Small integral membrane protein 13 (SMIM13), Homo sapiens

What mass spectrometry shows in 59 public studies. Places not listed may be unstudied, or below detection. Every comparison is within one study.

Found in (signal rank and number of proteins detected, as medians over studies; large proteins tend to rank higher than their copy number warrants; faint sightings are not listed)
  neurons; rank 1300 of 5800 (1 study)
  double-positive cells; rank 1600 of 5800 (1 study)
  NLF cells; rank 1900 of 3600 (1 study)
  hippocampal graft (Homo sapiens with Mus musculus); rank 3100 of 7600 (1 study)
  microglia; rank 3100 of 7200 (1 study)
  neural progenitor cells; rank 2700 of 5700 (1 study)
  sperm; rank 3000 of 6800 (2 studies, 1700 to 4300)
  cerebellum; rank 2300 of 3800 (2 studies, 1900 to 2700)
  brain; rank 2600 of 4300 (2 studies, 2500 to 2700)
  OV231 cells; rank 3400 of 7200 (1 study)
  NBL-S cells; rank 2500 of 3900 (1 study)
  hippocampus; rank 3100 of 5300 (1 study)
  entorhinal cortex; rank 3000 of 4800 (1 study)
  perirhinal cortex; rank 3100 of 4900 (1 study)
  CA1 region of hippocampus; rank 3300 of 5300 (1 study)
  NCI-H2030 cells; rank 3500 of 5600 (2 studies, 2700 to 4300)
  SK-MEL-147 cells; rank 4200 of 8000 (1 study)
  cerebral cortex; rank 3400 of 5200 (2 studies, 2400 to 4500)
  Ramos cells; rank 4100 of 6800 (1 study)
  cancer cell lines; rank 4300 of 7300 (1 study)
  HEK293T cells; rank 4300 of 7400 (2 studies, 2700 to 5900)
  BE(2)-C cells; rank 4500 of 7400 (1 study)
  PEO1 cells; rank 4200 of 6300 (1 study)
  MDA-MB-231 cells; rank 5200 of 9500 (2 studies, 5100 to 5300)
  PSN1 cells; rank 5000 of 8900 (1 study)
  SK-MEL-2 cells; rank 4800 of 8000 (1 study)
  OVCAR-8 cells; rank 4400 of 6600 (1 study)
  LPS141 cells; rank 4900 of 8200 (1 study)
  RKO cells; rank 4900 of 7300 (1 study)
  K562 cells; rank 5000 of 7500 (1 study)
  A431 cells; rank 5200 of 7900 (1 study)
  SK-MEL-28 cells; rank 6200 of 11000 (1 study)
  BLM cells; rank 5300 of 7700 (1 study)
  HEK293 cells; rank 5700 of 8700 (4 studies, 4600 to 7400)
  prefrontal cortex; rank 5600 of 8500 (1 study)
  HepG2 cells; rank 5400 of 7800 (1 study)
  NCI-H1975 cells; rank 5500 of 7900 (1 study)
  LS180 cells; rank 7000 of 11000 (1 study)
  MDA-MB-468 cells; rank 7200 of 11000 (1 study)

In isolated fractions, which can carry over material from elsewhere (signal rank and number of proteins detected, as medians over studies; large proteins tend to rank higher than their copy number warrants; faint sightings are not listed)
  MDA-MB-231 cells, membranes; rank 140 of 4300 (1 study)
  ARPE-19 cells, late endosomes; rank 660 of 2400 (1 study)
  NBL-S cells, plasma membrane; rank 1100 of 4800 (1 study)

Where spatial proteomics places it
  endoplasmic reticulum; liver, SGBS adipocytes, iNeurons, A549 cells

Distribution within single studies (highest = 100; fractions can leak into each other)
  BT-549 cells 100, HCC1937 cells 96, HCC1569 cells 66, HCC1187 cells 59, down to HCC70 cells 48
  BT-20 cells 100, CAL-51 cells 75, SUM149PT cells 71, HCC1419 cells 62, down to T47D cells 41
  NCI-H2030 cells 100, SK-MEL-147 cells 67, SK-MEL-2 cells 50, LPS141 cells 47, down to Jurkat cells 19

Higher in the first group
  human A431 epidermoid carcinoma cells; gefitinib (48 h) vs untreated, both with BCL6 siRNA: 1.4-fold (n=3)
  human acute myeloid leukaemia cells; TGS1 knockdown vs control shRNA: 1.5-fold (n=3)
  10-week cortical organoids differentiated from human induced pluripotent stem cells vs human induced pluripotent stem cells (UCLiOO017-A-1 line); cortical organoids (IDMA medium) vs undifferentiated iPSCs: quantified only in IDMA organoid (n=3)
  cultured human cells (FamC set); Torin plus ATR inhibitor vs Torin alone: 1.4-fold (n=4)
  human neural stem cells differentiated in culture for 14 days vs human neural stem cells in culture; 14 days of differentiation (PBS) vs undifferentiated: quantified only in PBS (n=3)
  human HEK293 wild-type cells; hypoxia (1% O2, 1 week) vs normoxia (21% O2): 2.1-fold (n=3)
  human Hep3B hepatoma cells with endogenous PNPLA3 (HiBiT-tagged); PNPLA3-I148M vs wild-type PNPLA3, both treated with oleic acid for 16 h: 1.3-fold (n=8)
  human HMC3 microglial cells; narciclasine (24 h) vs DMSO: 1.6-fold (n=3)
  human HMC3 microglial cells; Torin2 (24 h) vs DMSO: 1.7-fold (n=3)
  human induced pluripotent stem cells differentiated into keratinocytes in culture; passage 0 vs day 17 of differentiation: 1.5-fold (n=5)
  lysosomes isolated by Lyso-IP from human K562 CRISPRi cells (total lysosomal extract); ATP6V1E1 knockdown vs non-targeting control: 1.8-fold (n=3)
  human MDA-MB-231 triple-negative breast cancer cells; TR-57 (150 nM, 48 h) vs DMSO vehicle: 1.7-fold (n=11)
  human NCI-H1944 lung adenocarcinoma cells; IFN-γ (48 h) vs no IFN-γ, both with negative control siRNA: 1.6-fold (n=3)
  human ReNcell neural stem cells differentiated into neurons; day 8 vs day 0 of neuronal induction, 2D culture: 1.6-fold (n=2)
  in vitro differentiated human SGBS adipocytes; 10 µM TBBPA vs DMSO (8 days): 2.1-fold (n=4)
  human SH-SY5Y neuroblastoma cells; differentiated vs undifferentiated, wild type: 4.6-fold (n=3)
  human SH-SY5Y neuroblastoma cells; differentiation for 10 days vs undifferentiated, wild type: 2.7-fold (n=3)
  human SU-DHL-6 diffuse large B cell lymphoma cells; EZH2 inhibitor vs DMSO: 1.8-fold (n=4)

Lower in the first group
  cultured human cells (FamC set); Torin vs DMSO: 1.4-fold (n=4)
  human FreeStyle 293-F (HEK293) suspension cells; AAV5 triple transfection (72 h) vs mock transfection: 5.3-fold (n=3)
  human LM3 hepatocellular carcinoma cells; MALAT1 knockdown vs negative control: quantified only in control (n=3)
  membrane proteins from human lung adenocarcinoma cell lines; CL1-5 cell line vs CL1-0 cell line: 1.8-fold (n=3)

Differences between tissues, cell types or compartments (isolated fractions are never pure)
  Homo sapiens; hSYN1::dTomato+ neurons vs SOX2::EGFP+ progenitors at day 40: 2.4-fold higher (n=3)
  Homo sapiens; hSYN1::dTomato+ neurons vs SOX2::EGFP+ progenitors at day 60: 1.6-fold higher (n=3)
  Homo sapiens; hSYN1::dTomato+ neurons vs SOX2::EGFP+ progenitors at day 90: 1.4-fold higher (n=3)

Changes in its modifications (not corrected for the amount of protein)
  S50 phosphorylation (P0DJ93): human U251 glioblastoma cells; 1 µM ALGERNON (72 h) vs untreated: 4.2-fold higher (n=4)
  S50 phosphorylation (P0DJ93): human U251 glioblastoma cells; 10 µM ALGERNON (72 h) vs untreated: 3.5-fold higher (n=4)
  T48 phosphorylation (P0DJ93): human U2OS osteosarcoma cells; ionizing irradiation vs untreated, RNA-Bee lysis: 3.5-fold lower (n=3)